## Mus musculus Slc43a3, Equilibrative nucleobase transporter 1 [A2AVZ9]

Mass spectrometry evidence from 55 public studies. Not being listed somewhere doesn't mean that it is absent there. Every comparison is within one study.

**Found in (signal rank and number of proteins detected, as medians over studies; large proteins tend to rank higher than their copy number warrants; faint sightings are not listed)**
• glomerular endothelial cells — #420 of 4000 (1 study)
• liver sinusoidal endothelial cells — #1100 of 6500 (1 study)
• superior mesenteric artery — #710 of 2400 (1 study)
• visceral adipose tissue — #1700 of 8700 (1 study)
• subcutaneous adipose tissue — #1900 of 8700 (1 study)
• reticulocytes — #930 of 1900 (1 study)
• cardiomyocytes — #1600 of 5500 (1 study)
• lung — #1700 of 6000 (12 studies, middle half 990 to 2300)
• mesangial cells — #1900 of 3500 (1 study)
• liver endothelial cells — #2100 of 4100 (1 study)
• liver-recruited macrophages — #2300 of 4600 (1 study)
• lymph node fibroblastic reticular cells — #1800 of 2800 (1 study)
• spleen — #3500 of 8200 (4 studies, 3300 to 4200)
• colon — #3600 of 8800 (1 study)
• subcutaneous white adipose tissue — #3500 of 6900 (2 studies, 3000 to 3900)
• small intestine — #3600 of 6900 (1 study)
• adipose tissue — #3700 of 6500 (1 study)
• thoracic aorta — #4100 of 7900 (1 study)
• hematopoietic progenitor cells — #3900 of 6600 (1 study)
• ovary — #4600 of 7900 (1 study)
• liver — #4700 of 7400 (9 studies, middle half 4200 to 5200)
• lung fibroblasts — #4600 of 7100 (1 study)
• hippocampus — #4700 of 6800 (1 study)
• hepatoma cells — #5400 of 8600 (1 study)
• glomeruli — #5800 of 9700 (1 study)
• kidney glomerulus — #5700 of 8800 (1 study)

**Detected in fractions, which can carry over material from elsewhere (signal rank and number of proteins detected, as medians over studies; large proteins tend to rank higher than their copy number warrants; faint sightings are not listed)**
• M1 myeloid leukemia cells, cell surface — #160 of 800 (1 study)
• embryonic fibroblasts, cell surface — #150 of 570 (1 study)
• lung, extracellular vesicles — #630 of 2600 (1 study)
• brain endothelial cells, extracellular vesicles — #1500 of 4900 (1 study)

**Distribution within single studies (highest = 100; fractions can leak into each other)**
• glomerular endothelial cells 100, mesangial cells 9

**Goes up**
• activated vs naive [primary B cells from mouse lymph nodes]: quantified only in Activated control (n=3)
• Usp30 knockout vs wild type, both restimulated with anti-CD3 for 4.5 h [in vitro activated cytotoxic T lymphocytes from mouse, maintained in IL-2]: 1.7x (n=4)
• Usp30 knockout vs wild type, both restimulated with anti-CD3 for 4.5 h plus cycloheximide [in vitro activated cytotoxic T lymphocytes from mouse, maintained in IL-2]: 2.1x (n=4)
• 4 weeks vs 1 week of age [kidney of C57BL/6J mice]: 1.9x (n=10)
• advanced NASH (fibrotic) vs normal [liver of mice]: 1.7x (n=8)

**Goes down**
• FOXK1 overexpression vs empty vector, both activated with CD3/CD28 for 48 h [primary CD4+ T cells from mice transduced with a Foxk1 vector vs primary CD4+ T cells from mice transduced with an empty vector]: 2.8x (n=4)
• IMT vs vehicle, both on a chow diet [liver tissue of adult male C57BL/6N mice on a chow diet]: 2.3x (n=3)
• hepatocyte Tsc1 knockout with RagA GTP vs wild type [livers of adult female mice after 24 h fasting]: 1.4x (n=4)
• bleomycin vs saline, in Vcan heterozygous mice [lung tissue of mice]: 1.6x (n=3)
• bleomycin (21 days) vs PBS, in wild type [lung of adult C57BL/6J mice]: 1.5x (n=3)
• 32 °C vs 37 °C, both in 350 mOsm/l medium [quiescent primary lung fibroblasts from mice, grown to confluence in culture]: 1.5x (n=2)
• Maea conditional knockout (Vav1-Cre) vs wild type [sorted blood reticulocytes of mice]: 1.4x (n=2)
• smooth muscle-specific LRP1 knockout vs wild type [superior mesenteric artery of 14-week-old mice]: 3x (n=4)

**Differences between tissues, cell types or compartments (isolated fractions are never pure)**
• lung vs liver, ZT7 [Mus musculus nuclear extract]: 12x higher (n=3)
• mesangial cells vs endothelial cells [Mus musculus]: 10x lower (n=5)
• exosomes vs parental cell lysate [Mus musculus T-cell blasts]: 4.4x higher (n=3)

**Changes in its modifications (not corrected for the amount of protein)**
• S259 phosphorylation (A2AVZ9): JAK2 V617F vs wild-type JAK2, both untreated [mouse Ba/F3 pro-B cells expressing JAK2]: quantified only in V617F untreated (n=4)
• S259 phosphorylation (A2AVZ9): EPO vs untreated, wild-type JAK2 [mouse Ba/F3 pro-B cells expressing JAK2]: quantified only in WT EPO (n=4)